**Homo sapiens ST6GALNAC5, Alpha-N-acetylgalactosaminide alpha-2,6-sialyltransferase 5**

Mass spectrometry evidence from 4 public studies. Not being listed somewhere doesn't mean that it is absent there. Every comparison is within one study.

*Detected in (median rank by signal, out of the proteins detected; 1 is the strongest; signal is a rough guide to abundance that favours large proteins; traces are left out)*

1321N1 cells	no. 6400 of 11000 (1 study)

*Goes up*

10-week cortical organoids differentiated from human induced pluripotent stem cells vs human induced pluripotent stem cells (UCLiOO017-A-1 line) | cortical organoids (BrainPhys medium) vs undifferentiated iPSCs | quantified only in BrainPhys organoid (n=3)
human iPSC-derived cells carrying doxycycline-inducible NGN2, cultured feeder-free | day 14 of neuronal induction vs undifferentiated iPSCs | quantified only in Day 14 neurons (n=3)
conditioned medium of placenta-derived mesenchymal stromal cells from human donors | IL-1β priming vs unprimed | 1.9-fold (n=3)